Caenorhabditis elegans allo-1 – Allophagy receptor allo-1

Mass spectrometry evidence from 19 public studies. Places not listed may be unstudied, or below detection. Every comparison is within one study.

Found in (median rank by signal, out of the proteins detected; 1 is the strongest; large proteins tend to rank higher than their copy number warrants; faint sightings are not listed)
whole organism | #1500 of 4500 (5 studies, 1200 to 2700)
embryo | #1100 of 1900 (1 study)
young adult | #2500 of 5200 (2 studies, 1600 to 3400)
gravid adult | #2200 of 3400 (1 study)
whole body | #3000 of 5200 (4 studies, 2100 to 3600)
whole animal | #3200 of 5200 (2 studies, 2800 to 3700)
L4 larva | #4100 of 6000 (1 study)

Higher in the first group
adult day 10 vs adult day 1 [single whole adult Caenorhabditis elegans worms]: 2.4-fold (n=10)
adult day 5 vs adult day 1 [single whole adult Caenorhabditis elegans worms]: 2.6-fold (n=11)
day 6 vs day 0, wild type [insoluble protein aggregates from Caenorhabditis elegans]: quantified only in wt D6 (n=3)
added Sip1 vs no added chaperone [soluble fraction of lysate from non-synchronized hsp-17 deletion Caenorhabditis elegans heated at 37 °C]: 1.6-fold (n=4)
day 5 vs day 1 of adulthood, wild type [whole adult C. elegans worms]: 2.1-fold (n=4)
daf-2(e1370) vs wild type, both at day 15 of adulthood [whole adult C. elegans worms]: 1.6-fold (n=4)

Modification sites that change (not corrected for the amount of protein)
K281 ubiquitination (diGly remnant on lysine) (Q9U389): rpn-6 RNAi vs empty-vector RNAi [whole day-5 adult Caenorhabditis elegans worms]: 1.5-fold higher (n=3)
S56 phosphorylation (Q9U389): daf-15 knockdown vs control [L1 larvae of Caenorhabditis elegans]: 2.3-fold higher (n=10)